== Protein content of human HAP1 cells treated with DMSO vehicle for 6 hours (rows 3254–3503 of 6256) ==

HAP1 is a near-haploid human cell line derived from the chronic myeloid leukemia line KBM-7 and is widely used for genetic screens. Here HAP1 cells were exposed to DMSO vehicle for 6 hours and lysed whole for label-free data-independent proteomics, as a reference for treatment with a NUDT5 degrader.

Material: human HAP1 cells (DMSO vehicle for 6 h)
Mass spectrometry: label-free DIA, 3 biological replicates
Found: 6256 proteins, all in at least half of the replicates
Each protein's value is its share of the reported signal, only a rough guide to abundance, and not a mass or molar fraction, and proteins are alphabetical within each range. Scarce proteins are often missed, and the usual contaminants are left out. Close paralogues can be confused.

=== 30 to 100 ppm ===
AARS2
ABHD11
ABI2
ABR
ACADVL
ACSS1
ACTR10
AGPAT1
AGPAT2
AIDA
AK1
ALDH16A1
ALG1
ALKBH2
ANAPC5
ANKFY1
ANKZF1
ANLN
AP1S3/AP1S1/AP1S2
APBB1
APOE
APP
ARAP1
ARID1B
ASCC2
ATP6AP2
AURKA
B2M
BCS1L
BLOC1S5
BOD1L1
BPNT1
BPTF
BRD2
C11orf68
C17orf75
C1orf122
C1orf52
CAAP1
CACNA2D2
CARS2
CASP8
CBL
CCDC88A
CCDC9
CCNB2
CCNL1
CCS
CDC16
CDC40
CDC42BPB
CDH6
CEBPZOS
CENPH
CENPU
CERT1
CHD7
CINP
CLASP2
CTSV
DCTN5
DIABLO
DIP2B
DNAAF10
DNASE2
DPP9
DUS3L
DUSP23
DVL2/DVL3/DVL1P1/…
ECD
EIF2AK4
EPN1
ERGIC1
ERLIN1
ESF1
FAM210A
FAM219A
FBXO7
FHL2
FHOD1
GALNT7
GATAD2B
GATM
GLE1
GOLGA3
GOLGB1
GRAMD1A
GRK3/GRK2
GSK3A
GTF2H3
HACD2
HAUS1
HAUS4
HAUS5
HCLS1
HERC5
HINT2
HTT
IFRD2
INTS13
INTS9
ITGA5
ITM2A
KATNB1
KIF23
KRT19/KRT17
KTI12
L2HGDH
LACTB
LAMB1
LEMD2
LONP2
LYPLA2
MACROD1
MAD1L1
MAP2K4
MAP7
MAPK3
MAPT
MED16
MED18
MEPCE
METTL2B/METTL2A
MINPP1
MIS18A
MLH1
MME
MMTAG2
MRGBP
MRPS12
MRPS35
MYD88
MYO5A
NACC1
NDC80
NDUFA3
NENF
NF1
NGDN
NIPBL
NSD2
NSUN5
NUCB2
NUF2
NUSAP1
ORMDL3
OSBPL11
OSBPL8
OSTF1
OTUD6B
PAIP2
PALLD
PDK3
PDXDC1
PHPT1
PIK3C3
PIP5K1A/PIP5K1C/PIPSL
PJA1
PKN1
PKP2
PKP4
POLR1F
POLR3E
POLR3F
PPFIA1
PPIP5K2
PPP4R1
PRCC
PRP4K
PRPSAP1
PRTFDC1
PTPN2
PTPN23
PUDP
PXMP2
PYCR3
RAB11A
RAB5B
RAB8B
RAMAC
RANBP9
RARS2
RBM27
RBM7
RHOT1
RIOX2
RNASEH2B
ROCK1
RRAGC
RREB1
RSF1
RUFY1
RUSF1
SAMHD1
SCAF8
SCRN2
SCYL2
SEPHS2
SH3BGRL3
SIPA1
SIRT1
SKP2
SLC27A2
SLC37A4
SLC38A2
SLC4A7
SMDT1
SMYD2
SQLE
STAU2
STRN4
STX5
SURF6
TASOR
TBC1D5
TDP2
TIA1
TIPIN
TMPRSS11D
TMSB4X
TMT1A
TOE1
TOM1
TOM1L1
TP53RK
TRAF2
TRAPPC2L
TRUB1
TYMP
UBE2E1
UBE2Z
UBXN4
URGCP
UTP23
VCPIP1
VPS26B
VPS35L
VPS51
VPS53
WASHC4
WDR74
YIF1B
YRDC
YY1/YY2
ZMYND8
ZNF280C
ZNF281
ZNF428
ZNF568/ZSCAN5DP/ZNF569/…
ZWILCH